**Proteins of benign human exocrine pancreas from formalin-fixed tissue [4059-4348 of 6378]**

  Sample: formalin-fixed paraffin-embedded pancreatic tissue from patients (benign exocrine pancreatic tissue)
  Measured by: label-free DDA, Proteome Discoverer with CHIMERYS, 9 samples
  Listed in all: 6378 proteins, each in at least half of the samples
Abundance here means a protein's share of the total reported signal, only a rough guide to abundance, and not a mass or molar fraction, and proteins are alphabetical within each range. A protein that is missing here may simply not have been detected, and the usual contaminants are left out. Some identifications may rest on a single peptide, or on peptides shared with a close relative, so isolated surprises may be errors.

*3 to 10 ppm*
  AADAC
  ABCA3
  ABCD4
  ACOX3
  ADGRE5
  ADO
  AK4
  ALDOB
  ALOX15
  ANKMY2
  APOBR
  APOC3
  ARHGAP12
  ARHGAP45
  ARHGEF2
  ATL2
  AUP1
  AVL9
  B3GALNT1
  BCCIP
  BCL2L13
  BIN3
  BRIX1
  BROX
  BTAF1
  C2CD5
  CA11
  CASP9
  CAV2
  CCDC43
  CCDC88A
  CCZ1
  CDH5
  CENPV
  CGGBP1
  CHMP4C
  CHMP7
  CLIC2
  CLP1
  CNIH3
  CNIH4
  CNOT2
  COG8
  COL26A1
  COMMD10
  COMMD9
  COPS7B
  COQ10A
  CPSF2
  CRABP2
  CROT
  CSPG4
  CWF19L1
  CYFIP2
  DAGLB
  DAPK1
  DCAF8
  DDHD2
  DDX3Y
  DERL2
  DHCR24
  DHRS3
  DIP2A
  DLGAP4
  DOCK1
  DOCK4
  DYNLT1
  DYRK1A
  DYSF
  EBP
  ECM1
  EDIL3
  ELAVL4
  ENG
  ENPP2
  ENTPD1
  EPDR1
  ERN1
  F10
  F9
  FARS2
  FDFT1
  FDX2
  FITM2
  FKBP7
  FRYL
  FUCA2
  FXR2
  GAL3ST4
  GALNT3
  GALNT4
  GATAD2A
  GATAD2B
  GCHFR
  GDAP1
  GGH
  GGPS1
  GLIPR2
  GLRX
  GNG2
  GNPDA2
  GOLGA5
  GPC1
  GSK3A
  HAPLN1
  HAPLN3
  HELZ2
  HMCN1
  HMGN5
  HOOK3
  HRC
  HSP90AB4P
  HSPA4L
  IDO1
  IFT25
  IGHV1-46
  IGHV2-26
  IGKV4-1
  IGLC3
  IGLV3-9
  IL16
  IMPACT
  INPP5D
  INPP5K
  ITFG1
  KCNJ5
  KDM1A
  KDM3B
  KIF3A
  KLKB1
  LMBRD2
  LPA
  LRRN1
  LSM7
  LTBP2
  LTN1
  LYRM2
  MAP1LC3B2
  MAP3K3
  MAP3K4
  MAPRE3
  MBOAT2
  MCM3
  MEMO1
  METTL15
  MFN2
  MFSD10
  MGST2
  MICOS10
  MOB2
  MRPL55
  MRPS18A
  MRPS18B
  MSH6
  MTARC1
  MTTP
  NBEAL2
  NCKAP1L
  NDUFB3
  NECAP2
  NECTIN2
  NEDD4
  NF1
  NIFK
  NIPBL
  NIPSNAP3B
  NISCH
  NOP16
  NRF1
  NT5DC3
  NUDT1
  OGFR
  P0DOX3 Immunoglobulin delta heavy chain
  P0DOX6 Immunoglobulin mu heavy chain
  P4HA1
  PAF1
  PCOLCE2
  PCYOX1L
  PDE3A
  PDK4
  PDLIM3
  PHAF1
  PHC2
  PHIP
  PLEKHO2
  PLVAP
  PLXNA1
  PLXNA2
  PLXNC1
  POLR1B
  POLR2H
  POLR2J
  POLR2L
  PPBP
  PPIL3
  PPP1R11
  PPP1R12C
  PPP1R9B
  PPP4R1
  PPP6R1
  PPP6R2
  PPY
  PQBP1
  PROCR
  PRPS2
  PRSS23
  PRXL2B
  PSMG2
  PTPN12
  PTPRN
  QKI
  QRICH1
  RAB4B
  RASSF3
  RBM15B
  RBMS3
  RCOR1
  RFC5
  RGS10
  RGS13
  RIOX2
  RPAP3
  RPE
  RPF2
  RPIA
  RPS4Y1
  RSRC2
  RUFY3
  RWDD4
  SCARF2
  SCO2
  SDCBP
  SERPINB8
  SH3BGRL2
  SH3BP1
  SLC12A9
  SLC1A5
  SLC25A21
  SLC2A13
  SLC2A3
  SLC41A3
  SLMAP
  SMARCD2
  SMARCE1
  SMNDC1
  SNRNP27
  SPON2
  SPTLC1
  SRPK1
  SRPX2
  STEAP3
  STX17
  STX1A
  SYNE3
  SYT5
  SYTL2
  TAB1
  TAF6
  TAF7
  TANGO2
  TCF25
  TECPR2
  TEX264
  TFB1M
  TGFB1I1
  TIMM8A
  TM7SF2
  TMEM51
  TMLHE
  TOMM34
  TRAPPC8
  TRIM21
  TRIM56
  TRIOBP
  TSC2
  TSPO
  TUBGCP3
  UGGT2
  UQCC2
  URM1
  VCPIP1
  VILL
  VPS26C
  VPS72
  WIPF2
  WNT2B
  XRN1
  YAP1
  ZCCHC3
  ZGPAT